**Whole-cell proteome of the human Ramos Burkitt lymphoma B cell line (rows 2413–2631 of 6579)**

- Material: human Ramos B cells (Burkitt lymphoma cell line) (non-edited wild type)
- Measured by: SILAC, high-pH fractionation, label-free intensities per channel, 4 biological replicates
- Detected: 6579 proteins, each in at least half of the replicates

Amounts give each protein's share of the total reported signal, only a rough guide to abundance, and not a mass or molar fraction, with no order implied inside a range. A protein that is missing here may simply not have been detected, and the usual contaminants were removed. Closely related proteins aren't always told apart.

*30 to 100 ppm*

| gene | protein |
| --- | --- |
| ACYP1 | Acylphosphatase-1 |
| ADRM1 | Proteasomal ubiquitin receptor ADRM1 |
| AKAP1 | A-kinase anchor protein 1, mitochondrial |
| ANAPC5 | Anaphase-promoting complex subunit 5 |
| ARAF | Serine/threonine-protein kinase A-Raf |
| ARFGEF1 | Brefeldin A-inhibited guanine nucleotide-exchange protein 1 |
| ARHGAP15 | Rho GTPase-activating protein 15 |
| ARHGAP35 | Rho GTPase-activating protein 35 |
| ARPC1A | Actin-related protein 2/3 complex subunit 1A |
| ARRB2 | Beta-arrestin-2 |
| ATAD1 | Outer mitochondrial transmembrane helix translocase |
| ATAD2 | ATPase family AAA domain-containing protein 2 |
| ATL2 | Atlastin-2 |
| ATP6V1D | V-type proton ATPase subunit D |
| ATP8A1 | Phospholipid-transporting ATPase IA |
| ATXN2 | Ataxin-2 |
| BAG5 | BAG family molecular chaperone regulator 5 |
| BDH2 | Dehydrogenase/reductase SDR family member 6 |
| BLM | RecQ-like DNA helicase BLM |
| BRD2 | Bromodomain-containing protein 2 |
| BUD31 | Protein BUD31 homolog |
| CBL | E3 ubiquitin-protein ligase CBL |
| CCDC51 | Mitochondrial potassium channel |
| CDC23 | Cell division cycle protein 23 homolog |
| CDC40 | Pre-mRNA-processing factor 17 |
| CEP170 | Centrosomal protein of 170 kDa |
| CGGBP1 | CGG triplet repeat-binding protein 1 |
| CHD2 | Chromodomain-helicase-DNA-binding protein 2 |
| CHD3 | Chromodomain-helicase-DNA-binding protein 3 |
| CLPB | Mitochondrial disaggregase |
| CMSS1 | Protein CMSS1 |
| CMTR1 | Cap-specific mRNA (nucleoside-2'-O-)-methyltransferase 1 |
| COG6 | Conserved oligomeric Golgi complex subunit 6 |
| COMMD3-BMI1 | Polycomb complex protein BMI-1 |
| COPS7A | COP9 signalosome complex subunit 7a |
| COPS7B | COP9 signalosome complex subunit 7b |
| CRNKL1 | Crooked neck-like protein 1 |
| CTCF | Transcriptional repressor CTCF |
| DCTN4 | Dynactin subunit 4 |
| DDX55 | ATP-dependent RNA helicase DDX55 |
| DHCR7 | 7-dehydrocholesterol reductase |
| DHX16 | Pre-mRNA-splicing factor ATP-dependent RNA helicase DHX16 |
| DHX38 | Pre-mRNA-splicing factor ATP-dependent RNA helicase PRP16 |
| DIAPH2 | Protein diaphanous homolog 2 |
| DNAJC19 | Mitochondrial import inner membrane translocase subunit TIM14 |
| DNMBP | Dynamin-binding protein |
| DPM1 | Dolichol-phosphate mannosyltransferase subunit 1 |
| DPP9 | Dipeptidyl peptidase 9 |
| EEF1A2 | Elongation factor 1-alpha 2 |
| EHD3 | EH domain-containing protein 3 |
| EMC2 | ER membrane protein complex subunit 2 |
| EML4 | Echinoderm microtubule-associated protein-like 4 |
| ENPP4 | Bis(5'-adenosyl)-triphosphatase ENPP4 |
| ENY2 | Transcription and mRNA export factor ENY2 |
| ERAL1 | GTPase Era, mitochondrial |
| ERBIN | Erbin |
| ERLEC1 | Endoplasmic reticulum lectin 1 |
| EXOC2 | Exocyst complex component 2 |
| EXOSC3 | Exosome complex component RRP40 |
| EXOSC4 | Exosome complex component RRP41 |
| EXOSC5 | Exosome complex component RRP46 |
| FADD | FAS-associated death domain protein |
| FAM3C | Protein FAM3C |
| FAM50A | Protein FAM50A |
| GABARAPL1 | Gamma-aminobutyric acid receptor-associated protein-like 1 |
| GCHFR | GTP cyclohydrolase 1 feedback regulatory protein |
| GGA1 | ADP-ribosylation factor-binding protein GGA1 |
| GM2A | Ganglioside GM2 activator |
| GMPPB | Mannose-1-phosphate guanylyltransferase catalytic subunit beta |
| GNL3L | Guanine nucleotide-binding protein-like 3-like protein |
| GOPC | Golgi-associated PDZ and coiled-coil motif-containing protein |
| GOSR2 | Golgi SNAP receptor complex member 2 |
| GPATCH4 | G patch domain-containing protein 4 |
| GSTZ1 | Maleylacetoacetate isomerase |
| GTF3C4 | General transcription factor 3C polypeptide 4 |
| GTF3C5 | General transcription factor 3C polypeptide 5 |
| GTPBP10 | GTP-binding protein 10 |
| GYS1 | Glycogen [starch] synthase, muscle |
| HLA-DRA | HLA class II histocompatibility antigen, DR alpha chain |
| HMCES | Abasic site processing protein HMCES |
| HMG20A | High mobility group protein 20A |
| HMGB3 | High mobility group protein B3 |
| HPF1 | Histone PARylation factor 1 |
| IKBKG | NF-kappa-B essential modulator |
| INTS13 | Integrator complex subunit 13 |
| INTS4 | Integrator complex subunit 4 |
| INTS7 | Integrator complex subunit 7 |
| IRGQ | Immunity-related GTPase family Q protein |
| ISOC2 | Isochorismatase domain-containing protein 2 |
| IST1 | IST1 homolog |
| ITPR3 | Inositol 1,4,5-trisphosphate-gated calcium channel ITPR3 |
| JAK1 | Tyrosine-protein kinase JAK1 |
| LAMTOR5 | Ragulator complex protein LAMTOR5 |
| LARP4 | La-related protein 4 |
| LIMA1 | LIM domain and actin-binding protein 1 |
| LIMD2 | LIM domain-containing protein 2 |
| LSM12 | Protein LSM12 |
| MAP4K1 | Mitogen-activated protein kinase kinase kinase kinase 1 |
| MED1 | Mediator of RNA polymerase II transcription subunit 1 |
| MED10 | Mediator of RNA polymerase II transcription subunit 10 |
| METTL3 | N(6)-adenosine-methyltransferase catalytic subunit METTL3 |
| MGMT | Methylated-DNA--protein-cysteine methyltransferase |
| MRPL24 | Large ribosomal subunit protein uL24m |
| MRPL3 | Large ribosomal subunit protein uL3m |
| MRPL45 | Large ribosomal subunit protein mL45 |
| MRPL47 | Large ribosomal subunit protein uL29m |
| MRPL53 | Large ribosomal subunit protein mL53 |
| MRPL58 | Large ribosomal subunit protein mL62 |
| MRPS16 | Small ribosomal subunit protein bS16m |
| MRPS26 | Small ribosomal subunit protein mS26 |
| MSTO1 | Protein misato homolog 1 |
| MTPAP | Poly(A) RNA polymerase, mitochondrial |
| MTX1 | Metaxin-1 |
| NAPG | Gamma-soluble NSF attachment protein |
| NCF4 | Neutrophil cytosol factor 4 |
| NCOA7 | Nuclear receptor coactivator 7 |
| NDUFA7 | NADH dehydrogenase [ubiquinone] 1 alpha subcomplex subunit 7 |
| NELFA | Negative elongation factor A |
| NEMF | Ribosome quality control complex subunit NEMF |
| NFKBIE | NF-kappa-B inhibitor epsilon |
| NFYC | Nuclear transcription factor Y subunit gamma |
| NGLY1 | Peptide-N(4)-(N-acetyl-beta-glucosaminyl)asparagine amidase |
| NIT1 | Deaminated glutathione amidase |
| NMI | N-myc-interactor |
| NOL8 | Nucleolar protein 8 |
| NPC2 | NPC intracellular cholesterol transporter 2 |
| NTPCR | Cancer-related nucleoside-triphosphatase |
| NUDT9 | ADP-ribose pyrophosphatase, mitochondrial |
| NUGGC | Nuclear GTPase SLIP-GC |
| OXA1L | Mitochondrial inner membrane protein OXA1L |
| PAF1 | RNA polymerase II-associated factor 1 homolog |
| PDE12 | 2',5'-phosphodiesterase 12 |
| PDP1 | [Pyruvate dehydrogenase [acetyl-transferring]]-phosphatase 1, mitochondrial |
| PDPR | Pyruvate dehydrogenase phosphatase regulatory subunit, mitochondrial |
| PEF1 | Peflin |
| PFDN4 | Prefoldin subunit 4 |
| PHIP | PH-interacting protein |
| PIK3R1 | Phosphatidylinositol 3-kinase regulatory subunit alpha |
| PMVK | Phosphomevalonate kinase |
| PNO1 | RNA-binding protein PNO1 |
| PNPLA8 | Calcium-independent phospholipase A2-gamma |
| POLR2G | DNA-directed RNA polymerase II subunit RPB7 |
| POLR2L | DNA-directed RNA polymerases I, II, and III subunit RPABC5 |
| POP1 | Ribonucleases P/MRP protein subunit POP1 |
| PPIL4 | Peptidyl-prolyl cis-trans isomerase-like 4 |
| PPIP5K2 | Inositol hexakisphosphate and diphosphoinositol-pentakisphosphate kinase 2 |
| PPM1F | Protein phosphatase 1F |
| PRCP | Lysosomal Pro-X carboxypeptidase |
| RABEP2 | Rab GTPase-binding effector protein 2 |
| RAD23A | UV excision repair protein RAD23 homolog A |
| RARS2 | Probable arginine--tRNA ligase, mitochondrial |
| RCOR1 | REST corepressor 1 |
| RELA | Transcription factor p65 |
| REXO4 | RNA exonuclease 4 |
| RMC1 | Regulator of MON1-CCZ1 complex |
| RNGTT | mRNA-capping enzyme |
| RPRD1A | Regulation of nuclear pre-mRNA domain-containing protein 1A |
| RRP1 | Ribosomal RNA processing protein 1 homolog A |
| RRP7A | Ribosomal RNA-processing protein 7 homolog A |
| SAAL1 | Protein SAAL1 |
| SBNO1 | Protein strawberry notch homolog 1 |
| SCAF4 | SR-related and CTD-associated factor 4 |
| SCRIB | Protein scribble homolog |
| SEC14L1 | SEC14-like protein 1 |
| SEC24A | Protein transport protein Sec24A |
| SENP3 | Sentrin-specific protease 3 |
| SH2B2 | SH2B adapter protein 2 |
| SLC12A2 | Solute carrier family 12 member 2 |
| SLC25A4 | ADP/ATP translocase 1 |
| SLC4A2 | Anion exchange protein 2 |
| SLK | STE20-like serine/threonine-protein kinase |
| SMPD4 | Sphingomyelin phosphodiesterase 4 |
| SNX27 | Sorting nexin-27 |
| STAM | Signal transducing adapter molecule 1 |
| STIM1 | Stromal interaction molecule 1 |
| STRN3 | Striatin-3 |
| STX4 | Syntaxin-4 |
| TAP1 | Antigen peptide transporter 1 |
| TAPBP | Tapasin |
| TATDN1 | Deoxyribonuclease TATDN1 |
| TFB1M | Dimethyladenosine transferase 1, mitochondrial |
| THBS1 | Thrombospondin-1 |
| TIMM10 | Mitochondrial import inner membrane translocase subunit Tim10 |
| TJP2 | Tight junction protein 2 |
| TMEM109 | Voltage-gated monoatomic cation channel TMEM109 |
| TMEM214 | Transmembrane protein 214 |
| TMX2 | Thioredoxin-related transmembrane protein 2 |
| TRAPPC8 | Trafficking protein particle complex subunit 8 |
| TRIM33 | E3 ubiquitin-protein ligase TRIM33 |
| TRMT5 | tRNA (guanine(37)-N(1))-methyltransferase |
| TRMT61A | tRNA (adenine(58)-N(1))-methyltransferase catalytic subunit TRMT61A |
| TSC22D4 | TSC22 domain family protein 4 |
| TUBB2A | Tubulin beta-2A chain |
| TWF1 | Twinfilin-1 |
| UBE2L6 | Ubiquitin/ISG15-conjugating enzyme E2 L6 |
| UBE2Z | Ubiquitin-conjugating enzyme E2 Z |
| UBE4B | Ubiquitin conjugation factor E4 B |
| URB2 | Unhealthy ribosome biogenesis protein 2 homolog |
| USP48 | Ubiquitin carboxyl-terminal hydrolase 48 |
| UTP3 | Something about silencing protein 10 |
| UVRAG | UV radiation resistance-associated gene protein |
| VAC14 | Protein VAC14 homolog |
| VPS11 | Vacuolar protein sorting-associated protein 11 homolog |
| VPS33B | Vacuolar protein sorting-associated protein 33B |
| WDR11 | WD repeat-containing protein 11 |
| WDR26 | WD repeat-containing protein 26 |
| WDR4 | tRNA (guanine-N(7)-)-methyltransferase non-catalytic subunit WDR4 |
| WDR41 | WD repeat-containing protein 41 |
| WDR46 | WD repeat-containing protein 46 |
| WDR76 | WD repeat-containing protein 76 |
| WDR89 | WD repeat-containing protein 89 |
| WTAP | Pre-mRNA-splicing regulator WTAP |
| XPO4 | Exportin-4 |
| XRCC4 | DNA repair protein XRCC4 |
| XRN1 | 5'-3' exoribonuclease 1 |
| YY1 | Transcriptional repressor protein YY1 |
| ZC3H13 | Zinc finger CCCH domain-containing protein 13 |
| ZC3H18 | Zinc finger CCCH domain-containing protein 18 |
| ZRANB2 | Zinc finger Ran-binding domain-containing protein 2 |